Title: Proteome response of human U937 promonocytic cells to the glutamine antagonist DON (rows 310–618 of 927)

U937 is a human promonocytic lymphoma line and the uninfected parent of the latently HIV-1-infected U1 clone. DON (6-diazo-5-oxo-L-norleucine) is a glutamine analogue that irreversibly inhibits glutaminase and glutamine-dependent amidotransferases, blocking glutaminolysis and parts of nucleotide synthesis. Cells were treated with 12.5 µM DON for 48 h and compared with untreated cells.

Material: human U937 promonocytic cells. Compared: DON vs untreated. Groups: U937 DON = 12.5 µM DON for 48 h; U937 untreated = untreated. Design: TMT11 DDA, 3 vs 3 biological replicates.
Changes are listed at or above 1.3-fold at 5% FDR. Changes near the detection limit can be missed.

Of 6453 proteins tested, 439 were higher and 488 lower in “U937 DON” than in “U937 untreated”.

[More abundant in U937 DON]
SEC11A (Signal peptidase complex catalytic subunit SEC11A): 1.5-fold, 3/3 agree; CHD2 (Chromodomain-helicase-DNA-binding protein 2): 1.5-fold, 3/3 agree; CERS2 (Ceramide synthase 2): 1.5-fold, 3/3 agree; ARHGAP27 (Rho GTPase-activating protein 27): 1.5-fold, 3/3 agree; PSAP (Prosaposin): 1.5-fold, 3/3 agree; SSR1 (Translocon-associated protein subunit alpha): 1.5-fold, 3/3 agree; COX11 (Cytochrome c oxidase assembly protein COX11, mitochondrial): 1.5-fold, 3/3 agree; VKORC1L1 (Vitamin K epoxide reductase complex subunit 1-like protein 1): 1.5-fold, 3/3 agree; ABHD5 (1-acylglycerol-3-phosphate O-acyltransferase ABHD5): 1.5-fold, 3/3 agree; AP4S1 (AP-4 complex subunit sigma-1): 1.5-fold, 3/3 agree; HNRNPR (Heterogeneous nuclear ribonucleoprotein R): 1.4-fold, 3/3 agree; SFXN3 (Sideroflexin-3): 1.4-fold, 3/3 agree; AGPAT3 (1-acyl-sn-glycerol-3-phosphate acyltransferase gamma): 1.4-fold, 3/3 agree; SEC61A1 (Protein transport protein Sec61 subunit alpha isoform 1): 1.4-fold, 3/3 agree; SMPD4 (Sphingomyelin phosphodiesterase 4): 1.4-fold, 3/3 agree; AIFM1 (Apoptosis-inducing factor 1, mitochondrial): 1.4-fold, 3/3 agree; EBP (3-beta-hydroxysteroid-Delta(8),Delta(7)-isomerase): 1.4-fold, 3/3 agree; LMAN2L (VIP36-like protein): 1.4-fold, 3/3 agree; NDUFAF3 (NADH dehydrogenase [ubiquinone] 1 alpha subcomplex assembly factor 3): 1.4-fold, 3/3 agree; CANX (Calnexin): 1.4-fold, 3/3 agree; PGRMC1 (Membrane-associated progesterone receptor component 1): 1.4-fold, 3/3 agree.
UGDH (UDP-glucose 6-dehydrogenase): 1.4-fold, 3/3 agree; SLC25A11 (Mitochondrial 2-oxoglutarate/malate carrier protein): 1.4-fold, 3/3 agree; RAB29 (Ras-related protein Rab-7L1): 1.4-fold, 3/3 agree; RAB20 (Ras-related protein Rab-20): 1.4-fold, 3/3 agree; KIF3B (Kinesin-like protein KIF3B): 1.4-fold, 3/3 agree; ACSS1 (Acetyl-coenzyme A synthetase 2-like, mitochondrial): 1.4-fold, 3/3 agree; ATP1A2 (Sodium/potassium-transporting ATPase subunit alpha-2): 1.4-fold, 3/3 agree; ESCO2 (N-acetyltransferase ESCO2): 1.4-fold, 3/3 agree; LEMD3 (Inner nuclear membrane protein Man1): 1.4-fold, 3/3 agree; GLUD1 (Glutamate dehydrogenase 1, mitochondrial): 1.4-fold, 3/3 agree; SLC29A3 (Equilibrative nucleoside transporter 3): 1.4-fold, 2/2 agree; EMC4 (ER membrane protein complex subunit 4): 1.4-fold, 3/3 agree; RDH11 (Retinol dehydrogenase 11): 1.4-fold, 3/3 agree; AGPAT1 (1-acyl-sn-glycerol-3-phosphate acyltransferase alpha): 1.4-fold, 3/3 agree; SLC39A7 (Zinc transporter SLC39A7): 1.4-fold, 3/3 agree; CYB5B (Cytochrome b5 type B): 1.4-fold, 3/3 agree; NOP56 (Nucleolar protein 56): 1.4-fold, 3/3 agree; COMMD1 (COMM domain-containing protein 1): 1.4-fold, 3/3 agree; ETFB (Electron transfer flavoprotein subunit beta): 1.4-fold, 3/3 agree; MVP (Major vault protein): 1.4-fold, 3/3 agree; POR (NADPH--cytochrome P450 reductase): 1.4-fold, 3/3 agree.
CYTH1 (Cytohesin-1): 1.4-fold, 3/3 agree; CNK3/IPCEF1 (CNK3/IPCEF1 fusion protein): 1.4-fold, 3/3 agree; RPN1 (Dolichyl-diphosphooligosaccharide--protein glycosyltransferase subunit 1): 1.4-fold, 3/3 agree; HACD3 (Very-long-chain (3R)-3-hydroxyacyl-CoA dehydratase 3): 1.4-fold, 3/3 agree; ATP5IF1 (ATPase inhibitor, mitochondrial): 1.4-fold, 3/3 agree; PTDSS2 (Phosphatidylserine synthase 2): 1.4-fold, 3/3 agree; BDH2 (Dehydrogenase/reductase SDR family member 6): 1.4-fold, 3/3 agree; MLEC (Malectin): 1.4-fold, 3/3 agree; GATD3B (Glutamine amidotransferase-like class 1 domain-containing protein 3B, mitochondrial): 1.4-fold, 3/3 agree; EMC6 (ER membrane protein complex subunit 6): 1.4-fold, 3/3 agree; EIF1B (Eukaryotic translation initiation factor 1b): 1.4-fold, 3/3 agree; IDH2 (Isocitrate dehydrogenase [NADP], mitochondrial): 1.4-fold, 3/3 agree; AMDHD2 (N-acetylglucosamine-6-phosphate deacetylase): 1.4-fold, 3/3 agree; PEX16 (Peroxisomal membrane protein PEX16): 1.4-fold, 3/3 agree; TMED9 (Transmembrane emp24 domain-containing protein 9): 1.4-fold, 3/3 agree; SPRYD4 (SPRY domain-containing protein 4): 1.4-fold, 3/3 agree; SFXN1 (Sideroflexin-1): 1.4-fold, 3/3 agree; DPM3 (Dolichol-phosphate mannosyltransferase subunit 3): 1.4-fold, 3/3 agree; ACAA2 (3-ketoacyl-CoA thiolase, mitochondrial): 1.4-fold, 3/3 agree; ECI1 (Enoyl-CoA delta isomerase 1, mitochondrial): 1.4-fold, 3/3 agree; CLN5 (Bis(monoacylglycero)phosphate synthase CLN5): 1.4-fold, 3/3 agree.
LMAN1 (Protein ERGIC-53): 1.4-fold, 3/3 agree; PARS2 (Probable proline--tRNA ligase, mitochondrial): 1.4-fold, 3/3 agree; TXNIP (Thioredoxin-interacting protein): 1.4-fold, 3/3 agree; MYO18A (Unconventional myosin-XVIIIa): 1.4-fold, 3/3 agree; GNA13 (Guanine nucleotide-binding protein subunit alpha-13): 1.4-fold, 3/3 agree; TMEM209 (Transmembrane protein 209): 1.4-fold, 3/3 agree; GNG12 (Guanine nucleotide-binding protein G(I)/G(S)/G(O) subunit gamma-12): 1.4-fold, 3/3 agree; TMEM167A (Protein kish-A): 1.4-fold, 3/3 agree; PIGG (GPI ethanolamine phosphate transferase 2, catalytic subunit): 1.4-fold, 3/3 agree; ACAD8 (Isobutyryl-CoA dehydrogenase, mitochondrial): 1.4-fold, 3/3 agree; SLC4A2 (Anion exchange protein 2): 1.4-fold, 3/3 agree; PARP1 (Poly [ADP-ribose] polymerase 1): 1.4-fold, 3/3 agree; SEC63 (Translocation protein SEC63 homolog): 1.4-fold, 3/3 agree; CYBC1 (Cytochrome b-245 chaperone 1): 1.4-fold, 3/3 agree; MESD (LRP chaperone MESD): 1.4-fold, 3/3 agree; STT3A (Dolichyl-diphosphooligosaccharide--protein glycosyltransferase subunit STT3A): 1.4-fold, 3/3 agree; CDCA8 (Borealin): 1.4-fold, 3/3 agree; ECM1 (Extracellular matrix protein 1): 1.4-fold, 3/3 agree; ISOC2 (Isochorismatase domain-containing protein 2): 1.4-fold, 3/3 agree; DPM1 (Dolichol-phosphate mannosyltransferase subunit 1): 1.4-fold, 3/3 agree; CCDC97 (Coiled-coil domain-containing protein 97): 1.4-fold, 3/3 agree.
MYBL2 (Myb-related protein B): 1.4-fold, 3/3 agree; VKORC1 (Vitamin K epoxide reductase complex subunit 1): 1.4-fold, 3/3 agree; LAIR1 (Leukocyte-associated immunoglobulin-like receptor 1): 1.4-fold, 3/3 agree; WDR76 (WD repeat-containing protein 76): 1.4-fold, 3/3 agree; TMEM214 (Transmembrane protein 214): 1.4-fold, 3/3 agree; AGK (Acylglycerol kinase, mitochondrial): 1.4-fold, 3/3 agree; ABCB8 (Mitochondrial potassium channel ATP-binding subunit): 1.4-fold, 3/3 agree; ACAT1 (Acetyl-CoA acetyltransferase, mitochondrial): 1.4-fold, 3/3 agree; NCLN (BOS complex subunit NCLN): 1.4-fold, 3/3 agree; CCDC127 (Coiled-coil domain-containing protein 127): 1.4-fold, 3/3 agree; UQCC2 (Ubiquinol-cytochrome c reductase complex assembly factor 2): 1.4-fold, 3/3 agree; LMAN2 (Vesicular integral-membrane protein VIP36): 1.4-fold, 3/3 agree; RGL2 (Ral guanine nucleotide dissociation stimulator-like 2): 1.4-fold, 2/2 agree; CEPT1 (Choline/ethanolaminephosphotransferase 1): 1.4-fold, 3/3 agree; LRRC1 (Leucine-rich repeat-containing protein 1): 1.4-fold, 3/3 agree; MOV10 (Helicase MOV-10): 1.4-fold, 3/3 agree; NCF1C (Putative neutrophil cytosol factor 1C): 1.4-fold, 3/3 agree; PRUNE1 (Exopolyphosphatase PRUNE1): 1.4-fold, 3/3 agree; GALK1 (Galactokinase): 1.4-fold, 3/3 agree; PHIP (PH-interacting protein): 1.4-fold, 3/3 agree; CMPK2 (UMP-CMP kinase 2, mitochondrial): 1.4-fold, 3/3 agree.
DHRS1 (Dehydrogenase/reductase SDR family member 1): 1.4-fold, 3/3 agree; NADK2 (NAD kinase 2, mitochondrial): 1.4-fold, 3/3 agree; MTRES1 (Mitochondrial transcription rescue factor 1): 1.4-fold, 3/3 agree; NAB2 (NGFI-A-binding protein 2): 1.4-fold, 3/3 agree; CMAS (N-acylneuraminate cytidylyltransferase): 1.4-fold, 3/3 agree; RUSF1 (RUS family member 1): 1.4-fold, 3/3 agree; USE1 (Vesicle transport protein USE1): 1.4-fold, 3/3 agree; CENPI (Centromere protein I): 1.4-fold, 2/2 agree; PLEKHO2 (Pleckstrin homology domain-containing family O member 2): 1.4-fold, 3/3 agree; OXCT1 (Succinyl-CoA:3-ketoacid coenzyme A transferase 1, mitochondrial): 1.4-fold, 3/3 agree; RAB33B (Ras-related protein Rab-33B): 1.4-fold, 3/3 agree; PLGRKT (Plasminogen receptor (KT)): 1.4-fold, 3/3 agree; RETSAT (All-trans-retinol 13,14-reductase): 1.4-fold, 3/3 agree; PCYOX1 (Prenylcysteine oxidase 1): 1.4-fold, 3/3 agree; MAGT1 (Dolichyl-diphosphooligosaccharide--protein glycosyltransferase subunit MAGT1): 1.4-fold, 3/3 agree; STING1 (Stimulator of interferon genes protein): 1.4-fold, 3/3 agree; ERAP1 (Endoplasmic reticulum aminopeptidase 1): 1.4-fold, 3/3 agree; DHRS4 (Dehydrogenase/reductase SDR family member 4): 1.4-fold, 3/3 agree; NIPSNAP1 (Protein NipSnap homolog 1): 1.4-fold, 3/3 agree; RAB37 (Ras-related protein Rab-37): 1.4-fold, 3/3 agree; GK (Glycerol kinase): 1.4-fold, 3/3 agree.
GALNT1 (Polypeptide N-acetylgalactosaminyltransferase 1): 1.4-fold, 3/3 agree; DBT (Lipoamide acyltransferase component of branched-chain alpha-keto acid dehydrogenase complex, mitochondrial): 1.4-fold, 3/3 agree; LIMD2 (LIM domain-containing protein 2): 1.4-fold, 3/3 agree; GNAI3 (Guanine nucleotide-binding protein G(i) subunit alpha-3): 1.4-fold, 3/3 agree; RDH10 (Retinol dehydrogenase 10): 1.4-fold, 3/3 agree; UPF3B (Regulator of nonsense transcripts 3B): 1.4-fold, 3/3 agree; ITPRIP (Inositol 1,4,5-trisphosphate receptor-interacting protein): 1.4-fold, 3/3 agree; CKAP2L (Cytoskeleton-associated protein 2-like): 1.4-fold, 3/3 agree; MYO1F (Unconventional myosin-If): 1.4-fold, 3/3 agree; GPD2 (Glycerol-3-phosphate dehydrogenase, mitochondrial): 1.4-fold, 3/3 agree; POGLUT3 (Protein O-glucosyltransferase 3): 1.4-fold, 3/3 agree; DHX34 (Probable ATP-dependent RNA helicase DHX34): 1.4-fold, 3/3 agree; MAP4K1 (Mitogen-activated protein kinase kinase kinase kinase 1): 1.4-fold, 3/3 agree; SUN1 (SUN domain-containing protein 1): 1.4-fold, 3/3 agree; LIG4 (DNA ligase 4): 1.4-fold, 3/3 agree; SCAPER (S phase cyclin A-associated protein in the endoplasmic reticulum): 1.3-fold, 3/3 agree; MOGS (Mannosyl-oligosaccharide glucosidase): 1.3-fold, 3/3 agree; HIBADH (3-hydroxyisobutyrate dehydrogenase, mitochondrial): 1.3-fold, 3/3 agree; RAB27A (Ras-related protein Rab-27A): 1.3-fold, 3/3 agree; TPSAB1 (Tryptase alpha/beta-1): 1.3-fold, 3/3 agree; EXOG (Nuclease EXOG, mitochondrial): 1.3-fold, 3/3 agree.
LPCAT2 (Lysophosphatidylcholine acyltransferase 2): 1.3-fold, 3/3 agree; DYNLL2 (Dynein light chain 2, cytoplasmic): 1.3-fold, 3/3 agree; ZSWIM8 (Zinc finger SWIM domain-containing protein 8): 1.3-fold, 3/3 agree; FHL3 (Four and a half LIM domains protein 3): 1.3-fold, 3/3 agree; HADHB (Trifunctional enzyme subunit beta, mitochondrial): 1.3-fold, 3/3 agree; ECH1 (Delta(3,5)-Delta(2,4)-dienoyl-CoA isomerase, mitochondrial): 1.3-fold, 3/3 agree; ALG1 (Chitobiosyldiphosphodolichol beta-mannosyltransferase): 1.3-fold, 3/3 agree; SMARCA5 (SWI/SNF-related matrix-associated actin-dependent regulator of chromatin subfamily A member 5): 1.3-fold, 3/3 agree.

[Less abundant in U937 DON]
PROCR (Endothelial protein C receptor): 1.6-fold, 3/3 agree; CCDC117 (Coiled-coil domain-containing protein 117): 1.6-fold, 3/3 agree; TNFSF13B (Tumor necrosis factor ligand superfamily member 13B): 1.6-fold, 3/3 agree; ARFGAP2 (ADP-ribosylation factor GTPase-activating protein 2): 1.6-fold, 3/3 agree; ABLIM1 (Actin-binding LIM protein 1): 1.6-fold, 2/2 agree; AHNAK2 (Protein AHNAK2): 1.6-fold, 3/3 agree; PHF23 (PHD finger protein 23): 1.5-fold, 2/2 agree; UBE2B (Ubiquitin-conjugating enzyme E2 B): 1.5-fold, 3/3 agree; ARPP19 (cAMP-regulated phosphoprotein 19): 1.5-fold, 3/3 agree; RPS28 (Small ribosomal subunit protein eS28): 1.5-fold, 3/3 agree; USP36 (Ubiquitin carboxyl-terminal hydrolase 36): 1.5-fold, 3/3 agree; RPS15 (Small ribosomal subunit protein uS19): 1.5-fold, 3/3 agree; SCOC (Short coiled-coil protein): 1.5-fold, 3/3 agree; DCAF1 (DDB1- and CUL4-associated factor 1): 1.5-fold, 3/3 agree; PLIN3 (Perilipin-3): 1.5-fold, 3/3 agree; SATB1 (DNA-binding protein SATB1): 1.5-fold, 3/3 agree; STEEP1 (STING ER exit protein): 1.5-fold, 3/3 agree; DAB2 (Disabled homolog 2): 1.5-fold, 2/2 agree; AHR (Aryl hydrocarbon receptor): 1.5-fold, 3/3 agree; KIF26B (Kinesin-like protein KIF26B): 1.5-fold, 3/3 agree; CHURC1 (Protein Churchill): 1.5-fold, 3/3 agree; PES1 (Pescadillo homolog): 1.5-fold, 3/3 agree.
RPL13 (Large ribosomal subunit protein eL13): 1.5-fold, 3/3 agree; RPL13A (Large ribosomal subunit protein uL13): 1.5-fold, 3/3 agree; SBNO1 (Protein strawberry notch homolog 1): 1.5-fold, 3/3 agree; CCDC32 (Coiled-coil domain-containing protein 32): 1.5-fold, 3/3 agree; RPL7 (Large ribosomal subunit protein uL30): 1.5-fold, 3/3 agree; AGXT2 (Alanine--glyoxylate aminotransferase 2, mitochondrial): 1.5-fold, 3/3 agree; GNL2 (Nucleolar GTP-binding protein 2): 1.5-fold, 3/3 agree; NOP53 (Ribosome biogenesis protein NOP53): 1.5-fold, 3/3 agree; TAF15 (TATA-binding protein-associated factor 2N): 1.5-fold, 3/3 agree; APBB2 (Amyloid beta precursor protein binding family B member 2): 1.5-fold, 2/2 agree; ARG1 (Arginase-1): 1.5-fold, 3/3 agree; RPL36 (Large ribosomal subunit protein eL36): 1.5-fold, 3/3 agree; BUB1B (Mitotic checkpoint serine/threonine-protein kinase BUB1 beta): 1.5-fold, 3/3 agree; C12orf57 (Protein C10): 1.5-fold, 3/3 agree; GBP5 (Guanylate-binding protein 5): 1.5-fold, 3/3 agree; ENSA (Alpha-endosulfine): 1.5-fold, 3/3 agree; MFSD1 (Lysosomal dipeptide transporter MFSD1): 1.5-fold, 3/3 agree; WDR43 (WD repeat-containing protein 43): 1.5-fold, 3/3 agree; RPL18 (Large ribosomal subunit protein eL18): 1.5-fold, 3/3 agree; EEF2 (Elongation factor 2): 1.5-fold, 3/3 agree; CHEK1 (Serine/threonine-protein kinase Chk1): 1.5-fold, 3/3 agree; METAP2 (Methionine aminopeptidase 2): 1.5-fold, 3/3 agree.
PSME3IP1 (PSME3-interacting protein): 1.5-fold, 3/3 agree; FAM32A (Protein FAM32A): 1.5-fold, 3/3 agree; RSRC1 (Serine/Arginine-related protein 53): 1.5-fold, 3/3 agree; SMNDC1 (Survival of motor neuron-related-splicing factor 30): 1.5-fold, 3/3 agree; GTSF1 (Gametocyte-specific factor 1): 1.5-fold, 3/3 agree; TAF7 (Transcription initiation factor TFIID subunit 7): 1.5-fold, 3/3 agree; RPL34 (Large ribosomal subunit protein eL34): 1.5-fold, 3/3 agree; NOB1 (RNA-binding protein NOB1): 1.5-fold, 3/3 agree; CDK2AP2 (Cyclin-dependent kinase 2-associated protein 2): 1.5-fold, 3/3 agree; CHCHD5 (Coiled-coil-helix-coiled-coil-helix domain-containing protein 5): 1.5-fold, 3/3 agree; SRFBP1 (Serum response factor-binding protein 1): 1.5-fold, 3/3 agree; RBM28 (RNA-binding protein 28): 1.5-fold, 3/3 agree; EDF1 (Endothelial differentiation-related factor 1): 1.5-fold, 3/3 agree; CWC15 (Spliceosome-associated protein CWC15 homolog): 1.5-fold, 3/3 agree; C9orf40 (Uncharacterized protein C9orf40): 1.5-fold, 3/3 agree; CCDC137 (Coiled-coil domain-containing protein 137): 1.5-fold, 3/3 agree; ZNF609 (Zinc finger protein 609): 1.5-fold, 3/3 agree; NACA2 (Nascent polypeptide-associated complex subunit alpha-2): 1.5-fold, 3/3 agree; TIPIN (TIMELESS-interacting protein): 1.5-fold, 2/2 agree; DEPTOR (DEP domain-containing mTOR-interacting protein): 1.5-fold, 3/3 agree; FAM136A (Protein FAM136A): 1.5-fold, 3/3 agree; RPS24 (Small ribosomal subunit protein eS24): 1.5-fold, 3/3 agree.
FTSJ3 (pre-rRNA 2'-O-ribose RNA methyltransferase FTSJ3): 1.5-fold, 3/3 agree; ADD1 (Alpha-adducin): 1.5-fold, 3/3 agree; PYCR2 (Pyrroline-5-carboxylate reductase 2): 1.5-fold, 3/3 agree; RPL6 (Large ribosomal subunit protein eL6): 1.5-fold, 3/3 agree; KNSTRN (Small kinetochore-associated protein): 1.5-fold, 3/3 agree; DDX49 (Probable ATP-dependent RNA helicase DDX49): 1.5-fold, 3/3 agree; RPL39 (Large ribosomal subunit protein eL39): 1.5-fold, 3/3 agree; ATXN10 (Ataxin-10): 1.5-fold, 3/3 agree; GABARAP (Gamma-aminobutyric acid receptor-associated protein): 1.5-fold, 3/3 agree; RPS26 (Small ribosomal subunit protein eS26): 1.5-fold, 3/3 agree; ORC6 (Origin recognition complex subunit 6): 1.5-fold, 3/3 agree; TBC1D14 (TBC1 domain family member 14): 1.5-fold, 3/3 agree; RPL7L1 (Ribosomal protein uL30-like): 1.5-fold, 3/3 agree; ALAS1 (5-aminolevulinate synthase, non-specific, mitochondrial): 1.5-fold, 2/2 agree; AMD1 (S-adenosylmethionine decarboxylase proenzyme): 1.5-fold, 3/3 agree; KDM4A (Lysine-specific demethylase 4A): 1.5-fold, 2/2 agree; CETN3 (Centrin-3): 1.5-fold, 3/3 agree; MFAP1 (Microfibrillar-associated protein 1): 1.5-fold, 3/3 agree; RPL32 (Large ribosomal subunit protein eL32): 1.5-fold, 3/3 agree; CKS1B (Cyclin-dependent kinases regulatory subunit 1): 1.5-fold, 3/3 agree; PRORP (Mitochondrial ribonuclease P catalytic subunit): 1.4-fold, 3/3 agree; NTAQ1 (Protein N-terminal glutamine amidohydrolase): 1.4-fold, 2/2 agree.
ZNHIT3 (Zinc finger HIT domain-containing protein 3): 1.4-fold, 3/3 agree; ESF1 (ESF1 homolog): 1.4-fold, 3/3 agree; HMG20B (SWI/SNF-related matrix-associated actin-dependent regulator of chromatin subfamily E member 1-related): 1.4-fold, 3/3 agree; RPS8 (Small ribosomal subunit protein eS8): 1.4-fold, 3/3 agree; CWC25 (Pre-mRNA-splicing factor CWC25 homolog): 1.4-fold, 3/3 agree; KDM5C (Lysine-specific demethylase 5C): 1.4-fold, 3/3 agree; TMF1 (TATA element modulatory factor): 1.4-fold, 3/3 agree; S100A8 (Protein S100-A8): 1.4-fold, 3/3 agree; HSPBP1 (Hsp70-binding protein 1): 1.4-fold, 3/3 agree; C11orf98 (Uncharacterized protein C11orf98): 1.4-fold, 3/3 agree; MLLT1 (Protein ENL): 1.4-fold, 3/3 agree; GGA2 (ADP-ribosylation factor-binding protein GGA2): 1.4-fold, 3/3 agree; RPL31 (Large ribosomal subunit protein eL31): 1.4-fold, 3/3 agree; SRPK1 (SRSF protein kinase 1): 1.4-fold, 3/3 agree; ELP4 (Elongator complex protein 4): 1.4-fold, 3/3 agree; MMUT (Methylmalonyl-CoA mutase, mitochondrial): 1.4-fold, 3/3 agree; COA4 (Cytochrome c oxidase assembly factor 4 homolog, mitochondrial): 1.4-fold, 3/3 agree; GSR (Glutathione reductase, mitochondrial): 1.4-fold, 3/3 agree; B2M (Beta-2-microglobulin): 1.4-fold, 3/3 agree; BOD1L1 (Biorientation of chromosomes in cell division protein 1-like 1): 1.4-fold, 3/3 agree; SSBP3 (Single-stranded DNA-binding protein 3): 1.4-fold, 3/3 agree; AKT1S1 (Proline-rich AKT1 substrate 1): 1.4-fold, 3/3 agree.
PQBP1 (Polyglutamine-binding protein 1): 1.4-fold, 3/3 agree; RPS5 (Small ribosomal subunit protein uS7): 1.4-fold, 3/3 agree; ATF7IP (Activating transcription factor 7-interacting protein 1): 1.4-fold, 3/3 agree; CFDP1 (Craniofacial development protein 1): 1.4-fold, 3/3 agree; ABT1 (Activator of basal transcription 1): 1.4-fold, 3/3 agree; RTF1 (RNA polymerase-associated protein RTF1 homolog): 1.4-fold, 3/3 agree; DBN1 (Drebrin): 1.4-fold, 3/3 agree; RPL29 (Large ribosomal subunit protein eL29): 1.4-fold, 3/3 agree; IMPA2 (Inositol monophosphatase 2): 1.4-fold, 3/3 agree; ZNF830 (Zinc finger protein 830): 1.4-fold, 3/3 agree; ATF2 (Cyclic AMP-dependent transcription factor ATF-2): 1.4-fold, 3/3 agree; CSNK1D (Casein kinase I isoform delta): 1.4-fold, 3/3 agree; RO60 (RNA-binding protein RO60): 1.4-fold, 3/3 agree; CDC123 (Translation initiation factor eIF2 assembly protein): 1.4-fold, 3/3 agree; SETD2 (Histone-lysine N-methyltransferase SETD2): 1.4-fold, 3/3 agree; NUFIP2 (FMR1-interacting protein NUFIP2): 1.4-fold, 3/3 agree; ZNF451 (E3 SUMO-protein ligase ZNF451): 1.4-fold, 3/3 agree; LRRFIP1 (Leucine-rich repeat flightless-interacting protein 1): 1.4-fold, 3/3 agree; IL2RG (Cytokine receptor common subunit gamma): 1.4-fold, 3/3 agree; EIF4G1 (Eukaryotic translation initiation factor 4 gamma 1): 1.4-fold, 3/3 agree; SDE2 (Splicing regulator SDE2): 1.4-fold, 3/3 agree; RRP36 (Ribosomal RNA processing protein 36 homolog): 1.4-fold, 3/3 agree.
CDK12 (Cyclin-dependent kinase 12): 1.4-fold, 3/3 agree; DCAF13 (DDB1- and CUL4-associated factor 13): 1.4-fold, 3/3 agree; STAT2 (Signal transducer and activator of transcription 2): 1.4-fold, 3/3 agree; FLI1 (Friend leukemia integration 1 transcription factor): 1.4-fold, 3/3 agree; UBE2R2 (Ubiquitin-conjugating enzyme E2 R2): 1.4-fold, 3/3 agree; DSP (Desmoplakin): 1.4-fold, 3/3 agree; MGA (MAX gene-associated protein): 1.4-fold, 2/2 agree; DDX19B (ATP-dependent RNA helicase DDX19B): 1.4-fold, 3/3 agree; MBNL1 (Muscleblind-like protein 1): 1.4-fold, 3/3 agree; NUSAP1 (Nucleolar and spindle-associated protein 1): 1.4-fold, 3/3 agree; BOP1 (Ribosome biogenesis protein BOP1): 1.4-fold, 3/3 agree; NRGN (Neurogranin): 1.4-fold, 3/3 agree; EIF3A (Eukaryotic translation initiation factor 3 subunit A): 1.4-fold, 3/3 agree; MTERF3 (Transcription termination factor 3, mitochondrial): 1.4-fold, 3/3 agree; RSL24D1 (Probable ribosome biogenesis protein RLP24): 1.4-fold, 3/3 agree; EFHD2 (EF-hand domain-containing protein D2): 1.4-fold, 3/3 agree; BUD23 (18S rRNA (guanine-N(7))-methyltransferase): 1.4-fold, 3/3 agree; COQ8B (Atypical kinase COQ8B, mitochondrial): 1.4-fold, 3/3 agree; QSOX1 (Sulfhydryl oxidase 1): 1.4-fold, 3/3 agree; SUMO1 (Small ubiquitin-related modifier 1): 1.4-fold, 3/3 agree; PREPL (Prolyl endopeptidase-like): 1.4-fold, 3/3 agree; CDK4 (Cyclin-dependent kinase 4): 1.4-fold, 3/3 agree.